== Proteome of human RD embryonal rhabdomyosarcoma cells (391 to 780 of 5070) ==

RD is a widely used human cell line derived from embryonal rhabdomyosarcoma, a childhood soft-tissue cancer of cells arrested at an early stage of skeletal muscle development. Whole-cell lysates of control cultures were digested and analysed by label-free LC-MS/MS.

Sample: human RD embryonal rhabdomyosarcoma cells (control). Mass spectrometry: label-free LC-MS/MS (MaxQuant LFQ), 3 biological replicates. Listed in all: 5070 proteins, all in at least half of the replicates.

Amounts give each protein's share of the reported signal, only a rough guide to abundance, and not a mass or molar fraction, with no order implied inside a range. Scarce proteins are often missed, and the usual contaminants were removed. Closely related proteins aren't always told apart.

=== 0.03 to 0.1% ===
Gene	Description
ACADM	Medium-chain specific acyl-CoA dehydrogenase, mitochondrial
ACADVL	Very long-chain specific acyl-CoA dehydrogenase, mitochondrial
ACIN1	Apoptotic chromatin condensation inducer in the nucleus
ACLY	ATP-citrate synthase
ACTN1	Alpha-actinin-1
ACTR3	Actin-related protein 3
ADAR	Double-stranded RNA-specific adenosine deaminase
AFG3L2	Mitochondrial inner membrane m-AAA protease component AFG3L2
AGPS	Alkyldihydroxyacetonephosphate synthase, peroxisomal
AHSA1	Activator of 90 kDa heat shock protein ATPase homolog 1
AIFM1	Apoptosis-inducing factor 1, mitochondrial
ALDH2	Aldehyde dehydrogenase, mitochondrial
ALDH7A1	Alpha-aminoadipic semialdehyde dehydrogenase
ALYREF	THO complex subunit 4
ANP32A	Acidic leucine-rich nuclear phosphoprotein 32 family member A
ANXA7	Annexin A7
AP2A1	AP-2 complex subunit alpha-1
AP2B1	AP-2 complex subunit beta
APEX1	DNA repair nuclease/redox regulator APEX1
ARCN1	Coatomer subunit delta
ATP2C1	Calcium-transporting ATPase type 2C member 1
ATP5F1E/ATP5F1EP2	ATP synthase F(1) complex subunit epsilon, mitochondrial
BAZ1B	Tyrosine-protein kinase BAZ1B
CAD	Multifunctional protein CAD
CALM2	Calmodulin
CAND1	Cullin-associated NEDD8-dissociated protein 1
CCAR2	Cell cycle and apoptosis regulator protein 2
CKB	Creatine kinase B-type
CLIC1	Chloride intracellular channel protein 1
CLTA	Clathrin light chain A
CNN3	Calponin-3
COPG1	Coatomer subunit gamma-1
COX5A	Cytochrome c oxidase subunit 5A, mitochondrial
CTHRC1	Collagen triple helix repeat-containing protein 1
CTNNA1	Catenin alpha-1
CTNNA2	Catenin alpha-2
CTNNB1	Catenin beta-1
CTTN	Src substrate cortactin
CYB5R3	NADH-cytochrome b5 reductase 3
CYC1	Cytochrome c1, heme protein, mitochondrial
DARS1	Aspartate--tRNA ligase, cytoplasmic
DBN1	Drebrin
DDX1	ATP-dependent RNA helicase DDX1
DDX17	Probable ATP-dependent RNA helicase DDX17
DEK	Protein DEK
DLAT	Dihydrolipoyllysine-residue acetyltransferase component of pyruvate dehydrogenase complex, mitochondrial
DNMT1	DNA (cytosine-5)-methyltransferase 1
DPYSL2	Dihydropyrimidinase-related protein 2
DYNLL1	Dynein light chain 1, cytoplasmic
EIF3C/EIF3CL	Eukaryotic translation initiation factor 3 subunit C
EIF4B	Eukaryotic translation initiation factor 4B
EIF4G1	Eukaryotic translation initiation factor 4 gamma 1
ERLIN1	Erlin-1
ERLIN2	Erlin-2
ETFB	Electron transfer flavoprotein subunit beta
EZR	Ezrin
FBL	rRNA 2'-O-methyltransferase fibrillarin
FDFT1	Squalene synthase
FH	Fumarate hydratase, mitochondrial
FKBP4	Peptidyl-prolyl cis-trans isomerase FKBP4
FMC1/LUC7L2	Protein FMC1 homolog
FUBP1	Far upstream element-binding protein 1
FUS	RNA-binding protein FUS
GALNT2	Polypeptide N-acetylgalactosaminyltransferase 2
GART	Trifunctional purine biosynthetic protein adenosine-3
GDI2	Rab GDP dissociation inhibitor beta
GLO1	Lactoylglutathione lyase
GSR	Glutathione reductase, mitochondrial
GSTP1	Glutathione S-transferase P
GTPBP4	GTP-binding protein 4
H1-0	Histone H1.0
H2AC21	Histone H2A type 2-B
HDAC2	Histone deacetylase 2
HDLBP	Vigilin
HMGA2	High mobility group protein HMGI-C
HMGB2	High mobility group protein B2
HNRNPA0	Heterogeneous nuclear ribonucleoprotein A0
HNRNPAB	Heterogeneous nuclear ribonucleoprotein A/B
HSD17B10	3-hydroxyacyl-CoA dehydrogenase type-2
IARS1	Isoleucine--tRNA ligase, cytoplasmic
IDH1	Isocitrate dehydrogenase [NADP] cytoplasmic
IDH3A	Isocitrate dehydrogenase [NAD] subunit alpha, mitochondrial
IMPDH2	Inosine-5'-monophosphate dehydrogenase 2
IQGAP1	Ras GTPase-activating-like protein IQGAP1
ISG15	Ubiquitin-like protein ISG15
KTN1	Kinectin
LAP3	Cytosol aminopeptidase
LRP1	Prolow-density lipoprotein receptor-related protein 1
MAP2K1	Dual specificity mitogen-activated protein kinase kinase 1
MARCKS	Myristoylated alanine-rich C-kinase substrate
MCM2	DNA replication licensing factor MCM2
MCM6	DNA replication licensing factor MCM6
MDH1	Malate dehydrogenase, cytoplasmic
MOGS	Mannosyl-oligosaccharide glucosidase
MRPL17	Large ribosomal subunit protein bL17m
MRRF	Ribosome-recycling factor, mitochondrial
MTCH2	Mitochondrial carrier homolog 2
MTHFD1	C-1-tetrahydrofolate synthase, cytoplasmic
MTHFD1L	Monofunctional C1-tetrahydrofolate synthase, mitochondrial
MTHFD2	Bifunctional methylenetetrahydrofolate dehydrogenase/cyclohydrolase, mitochondrial
NASP	Nuclear autoantigenic sperm protein
NAT10	RNA cytidine acetyltransferase
NCAM1	Neural cell adhesion molecule 1
NIPSNAP1	Protein NipSnap homolog 1
NOMO2/NOMO3	BOS complex subunit NOMO2
NPEPPS	Puromycin-sensitive aminopeptidase
NUCB1	Nucleobindin-1
NUDC	Nuclear migration protein nudC
NUP205	Nuclear pore complex protein Nup205
NUP93	Nuclear pore complex protein Nup93
OCIAD1	OCIA domain-containing protein 1
OLA1	Obg-like ATPase 1
PABPC4	Polyadenylate-binding protein 4
PCNA	Proliferating cell nuclear antigen
PDCD11	Protein RRP5 homolog
PEBP1	Phosphatidylethanolamine-binding protein 1
PES1	Pescadillo homolog
PGD	6-phosphogluconate dehydrogenase, decarboxylating
PGRMC1	Membrane-associated progesterone receptor component 1
PLD3	5'-3' exonuclease PLD3
PLIN3	Perilipin-3
PLOD2	Procollagen-lysine,2-oxoglutarate 5-dioxygenase 2
PLOD3	Multifunctional procollagen lysine hydroxylase and glycosyltransferase LH3
PMPCA	Mitochondrial-processing peptidase subunit alpha
PNPT1	Polyribonucleotide nucleotidyltransferase 1, mitochondrial
POR	NADPH--cytochrome P450 reductase
PPIF	Peptidyl-prolyl cis-trans isomerase F, mitochondrial
PRPF19	Pre-mRNA-processing factor 19
PSIP1	PC4 and SFRS1-interacting protein
PSMA3	Proteasome subunit alpha type-3
PSMA6	Proteasome subunit alpha type-6
PSMD1	26S proteasome non-ATPase regulatory subunit 1
PSMD2	26S proteasome non-ATPase regulatory subunit 2
PSME2	Proteasome activator complex subunit 2
PTCD1	Pentatricopeptide repeat-containing protein 1, mitochondrial
PTGES3	Prostaglandin E synthase 3
PYGB	Glycogen phosphorylase, brain form
RAB5C	Ras-related protein Rab-5C
RAC1/RAC2	Ras-related C3 botulinum toxin substrate 1
RANBP1	Ran-specific GTPase-activating protein
RANGAP1	Ran GTPase-activating protein 1
RAP1B/RAP1BL	Ras-related protein Rap-1b
RARS1	Arginine--tRNA ligase, cytoplasmic
RCC1	Regulator of chromosome condensation
RCC2	Protein RCC2
RHOC	Rho-related GTP-binding protein RhoC
RPL31	Large ribosomal subunit protein eL31
RPL36A	Large ribosomal subunit protein eL42
RPL38	Large ribosomal subunit protein eL38
RPLP2	Large ribosomal subunit protein P2
RPS14	Small ribosomal subunit protein uS11
RPS15	Small ribosomal subunit protein uS19
RPS21	Small ribosomal subunit protein eS21
RPS23	Small ribosomal subunit protein uS12
RPS24	Small ribosomal subunit protein eS24
RPS27	Small ribosomal subunit protein eS27
RPS29	Small ribosomal subunit protein uS14
S100A10	Protein S100-A10
S100A6	Protein S100-A6
SAMM50	Sorting and assembly machinery component 50 homolog
SAR1A	Small COPII coat GTPase SAR1A
SARNP	SAP domain-containing ribonucleoprotein
SDHB	Succinate dehydrogenase [ubiquinone] iron-sulfur subunit, mitochondrial
SEC61A1	Protein transport protein Sec61 subunit alpha isoform 1
SEPTIN11	Septin-11
SEPTIN2	Septin-2
SEPTIN9	Septin-9
SF3A1	Splicing factor 3A subunit 1
SF3A3	Splicing factor 3A subunit 3
SFXN3	Sideroflexin-3
SLC25A11	Mitochondrial 2-oxoglutarate/malate carrier protein
SLC25A13	Electrogenic aspartate/glutamate antiporter SLC25A13, mitochondrial
SLC3A2	Amino acid transporter heavy chain SLC3A2
SMARCA4	SWI/SNF-related matrix-associated actin-dependent regulator of chromatin subfamily A member 4
SMARCC1	SWI/SNF complex subunit SMARCC1
SMC1A	Structural maintenance of chromosomes protein 1A
SMC3	Structural maintenance of chromosomes protein 3
SNRNP70	U1 small nuclear ribonucleoprotein 70 kDa
SNRPG/SNRPGP15	Small nuclear ribonucleoprotein G
SPATS2L	SPATS2-like protein
SPCS2	Signal peptidase complex subunit 2
SRP14	Signal recognition particle 14 kDa protein
SRP9	Signal recognition particle 9 kDa protein
SRPRA	Signal recognition particle receptor subunit alpha
SRRT	Serrate RNA effector molecule homolog
SRSF2	Serine/arginine-rich splicing factor 2
SRSF4	Serine/arginine-rich splicing factor 4
STRAP	Serine-threonine kinase receptor-associated protein
SUCLG1	Succinate--CoA ligase [ADP/GDP-forming] subunit alpha, mitochondrial
SURF4	Surfeit locus protein 4
TALDO1	Transaldolase
TARS1	Threonine--tRNA ligase 1, cytoplasmic
TCOF1	Treacle protein
TFAM	Transcription factor A, mitochondrial
TIMM44	Mitochondrial import inner membrane translocase subunit TIM44
TIMM50	Mitochondrial import inner membrane translocase subunit TIM50
TMED10	Transmembrane emp24 domain-containing protein 10
TMEM43	Transmembrane protein 43
TNPO1	Transportin-1
TOMM40	Mitochondrial import receptor subunit TOM40 homolog
TOP2A	DNA topoisomerase 2-alpha
TOR1AIP1	Torsin-1A-interacting protein 1
TPT1	Translationally-controlled tumor protein
TUBA1A	Tubulin alpha-1A chain
UHRF1	E3 ubiquitin-protein ligase UHRF1
UQCRC1	Cytochrome b-c1 complex subunit 1, mitochondrial
UQCRC2	Cytochrome b-c1 complex subunit 2, mitochondrial
WDR1	WD repeat-containing protein 1
XPO1	Exportin-1
XRN2	5'-3' exoribonuclease 2
YBX1	Y-box-binding protein 1
YWHAG	14-3-3 protein gamma
ZNF326	DBIRD complex subunit ZNF326

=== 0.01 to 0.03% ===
Gene	Description
ACTR1A	Alpha-centractin
AKR1B1	Aldo-keto reductase family 1 member B1
ANKLE2	Ankyrin repeat and LEM domain-containing protein 2
ANXA11	Annexin A11
ARF1/ARF3	ADP-ribosylation factor 1
ATAD3A	ATPase family AAA domain-containing protein 3A
ATP2B1	Plasma membrane calcium-transporting ATPase 1
ATP5MG	ATP synthase F(0) complex subunit g, mitochondrial
ATP6V1A	V-type proton ATPase catalytic subunit A
BCHE	Cholinesterase
BCLAF1	Bcl-2-associated transcription factor 1
BCS1L	Mitochondrial chaperone BCS1
BRIX1	Ribosome biogenesis protein BRX1 homolog
BSG	Basigin
BUB3	Mitotic checkpoint protein BUB3
BZW1	eIF5-mimic protein 2
CACYBP	Calcyclin-binding protein
CAPNS1	Calpain small subunit 1
CAPRIN1	Caprin-1
CAPZB	F-actin-capping protein subunit beta
CCDC47	PAT complex subunit CCDC47
CDC42	Cell division control protein 42 homolog
CELF2	CUGBP Elav-like family member 2
CNPY2	Protein canopy homolog 2
COMT	Catechol O-methyltransferase
COPB1	Coatomer subunit beta
COPB2	Coatomer subunit beta'
CPNE1	Copine-1
CPNE3	Copine-3
CRTAP	Cartilage-associated protein
CSDE1	Cold shock domain-containing protein E1
CTNND1	Catenin delta-1
CYB5R1	NADH-cytochrome b5 reductase 1
DDX18	ATP-dependent RNA helicase DDX18
DECR1	2,4-dienoyl-CoA reductase [(3E)-enoyl-CoA-producing], mitochondrial
DHX30	ATP-dependent RNA helicase DHX30
DLST	Dihydrolipoyllysine-residue succinyltransferase component of 2-oxoglutarate dehydrogenase complex, mitochondrial
DNAJA1	DnaJ homolog subfamily A member 1
EBNA1BP2	Probable rRNA-processing protein EBP2
ECPAS	Proteasome adapter and scaffold protein ECM29
EIF2S1	Eukaryotic translation initiation factor 2 subunit 1
EIF2S2	Eukaryotic translation initiation factor 2 subunit 2
EIF3B	Eukaryotic translation initiation factor 3 subunit B
EIF3I	Eukaryotic translation initiation factor 3 subunit I
EIF3L	Eukaryotic translation initiation factor 3 subunit L
EIF4G2	Eukaryotic translation initiation factor 4 gamma 2
FAF2	FAS-associated factor 2
FAM136A	Protein FAM136A
FAM162A	Protein FAM162A
FARSB	Phenylalanine--tRNA ligase beta subunit
FUBP3	Far upstream element-binding protein 3
G6PD	Glucose-6-phosphate 1-dehydrogenase
GLG1	Golgi apparatus protein 1
GNAI2	Guanine nucleotide-binding protein G(i) subunit alpha-2
GNL3	Guanine nucleotide-binding protein-like 3
GOT1	Aspartate aminotransferase, cytoplasmic
GOT2	Aspartate aminotransferase, mitochondrial
GRPEL1	GrpE protein homolog 1, mitochondrial
GSPT1	Eukaryotic peptide chain release factor GTP-binding subunit ERF3A
GSTO1	Glutathione S-transferase omega-1
H1-10	Histone H1.10
HADH	Hydroxyacyl-coenzyme A dehydrogenase, mitochondrial
HCFC1	Host cell factor 1
HIBCH	3-hydroxyisobutyryl-CoA hydrolase, mitochondrial
HINT1	Adenosine 5'-monophosphoramidase HINT1
HMGN2	Non-histone chromosomal protein HMG-17
HNRNPH3	Heterogeneous nuclear ribonucleoprotein H3
HSPA1A	Heat shock 70 kDa protein 1A/1B
HSPB1	Heat shock protein beta-1
HSPH1	Heat shock protein 105 kDa
HUWE1	E3 ubiquitin-protein ligase HUWE1
IKBIP	Inhibitor of nuclear factor kappa-B kinase-interacting protein
IPO5	Importin-5
IPO7	Importin-7
JSRP1	Junctional sarcoplasmic reticulum protein 1
KARS1	Lysine--tRNA ligase
LASP1	LIM and SH3 domain protein 1
LRPAP1	Alpha-2-macroglobulin receptor-associated protein
LTA4H	Leukotriene A-4 hydrolase
MACROH2A1	Core histone macro-H2A.1
MANF	Mesencephalic astrocyte-derived neurotrophic factor
MAPRE1	Microtubule-associated protein RP/EB family member 1
MAT2A	S-adenosylmethionine synthase isoform type-2
MCM3	DNA replication licensing factor MCM3
MCM5	DNA replication licensing factor MCM5
MCM7	DNA replication licensing factor MCM7
ME2	NAD-dependent malic enzyme, mitochondrial
MTA1	Metastasis-associated protein MTA1
MTREX	Exosome RNA helicase MTR4
MYH10	Myosin-10
MYO1B	Unconventional myosin-Ib
NAP1L4	Nucleosome assembly protein 1-like 4
NARS1	Asparagine--tRNA ligase, cytoplasmic
NNT	NAD(P) transhydrogenase, mitochondrial
NOC2L	Nucleolar complex protein 2 homolog
NOP58	Nucleolar protein 58
NUP155	Nuclear pore complex protein Nup155
NUP98	Nuclear pore complex protein Nup98-Nup96
OGDH	2-oxoglutarate dehydrogenase complex component E1
OPA1	Dynamin-like GTPase OPA1, mitochondrial
PC	Pyruvate carboxylase, mitochondrial
PDCD5	Programmed cell death protein 5
PDGFRB	Platelet-derived growth factor receptor beta
PDHA1	Pyruvate dehydrogenase E1 component subunit alpha, somatic form, mitochondrial
PDLIM3	PDZ and LIM domain protein 3
PELP1	Proline-, glutamic acid- and leucine-rich protein 1
PFAS	Phosphoribosylformylglycinamidine synthase
PGAM5	Serine/threonine-protein phosphatase PGAM5, mitochondrial
PMPCB	Mitochondrial-processing peptidase subunit beta
POFUT1	GDP-fucose protein O-fucosyltransferase 1
PRDX5	Peroxiredoxin-5, mitochondrial
PRMT1	Protein arginine N-methyltransferase 1
PRPF6	Pre-mRNA-processing factor 6
PRXL2A	Peroxiredoxin-like 2A
PSMA2	Proteasome subunit alpha type-2
PSMB1	Proteasome subunit beta type-1
PSMB2	Proteasome subunit beta type-2
PSMB6	Proteasome subunit beta type-6
PSMC2	26S proteasome regulatory subunit 7
PSMC4	26S proteasome regulatory subunit 6B
PSMC6	26S proteasome regulatory subunit 10B
PSMD11	26S proteasome non-ATPase regulatory subunit 11
PSMD7	26S proteasome non-ATPase regulatory subunit 7
PSME1	Proteasome activator complex subunit 1
PSPC1	Paraspeckle component 1
PYCR1	Pyrroline-5-carboxylate reductase 1, mitochondrial
QARS1	Glutamine--tRNA ligase
RAB14	Ras-related protein Rab-14
RAB1B/RAB1C	Ras-related protein Rab-1B
RAB6A	Ras-related protein Rab-6A
RAD23B	UV excision repair protein RAD23 homolog B
RBM8A	RNA-binding protein 8A
RECQL	ATP-dependent DNA helicase Q1
RNH1	Ribonuclease inhibitor
RPL29	Large ribosomal subunit protein eL29
RPS28	Small ribosomal subunit protein eS28
RRP12	RRP12-like protein
RTCB	RNA-splicing ligase RtcB homolog
RTN1	Reticulon-1
S100A13	Protein S100-A13
SAP18	Histone deacetylase complex subunit SAP18
SCARB2	Lysosome membrane protein 2
SCP2	Sterol carrier protein 2
SEC22B	Vesicle-trafficking protein SEC22b
SF1	Splicing factor 1
SF3A2	Splicing factor 3A subunit 2
SMC4	Structural maintenance of chromosomes protein 4
SMU1	WD40 repeat-containing protein SMU1
SNRNP40	U5 small nuclear ribonucleoprotein 40 kDa protein
SNRPA1	U2 small nuclear ribonucleoprotein A'
SNRPD3	Small nuclear ribonucleoprotein Sm D3
SNU13	NHP2-like protein 1
SOD1	Superoxide dismutase [Cu-Zn]
SRSF6	Serine/arginine-rich splicing factor 6
SSR4	Translocon-associated protein subunit delta
SSRP1	FACT complex subunit SSRP1
ST13/ST13P5/ST13P4	Hsc70-interacting protein
STOML2	Stomatin-like protein 2, mitochondrial
SUN2	SUN domain-containing protein 2
SUPT16H	FACT complex subunit SPT16
TARDBP	TAR DNA-binding protein 43
TBCA	Tubulin-specific chaperone A
THRAP3	Thyroid hormone receptor-associated protein 3
TMEM109	Voltage-gated monoatomic cation channel TMEM109
TMX1	Thioredoxin-related transmembrane protein 1
TMX3	Protein disulfide-isomerase TMX3
TOMM70	Mitochondrial import receptor subunit TOM70
TSFM	Elongation factor Ts, mitochondrial
TUBB3	Tubulin beta-3 chain
U2AF1/U2AF1L4	Splicing factor U2AF 35 kDa subunit
U2AF2	Splicing factor U2AF 65 kDa subunit
UTP20	Small subunit processome component 20 homolog
VAPB	Vesicle-associated membrane protein-associated protein B/C
VARS1	Valine--tRNA ligase
VPS35	Vacuolar protein sorting-associated protein 35
YARS1	Tyrosine--tRNA ligase, cytoplasmic
ZNF808/ZNF578/ZNF600	Zinc finger protein 808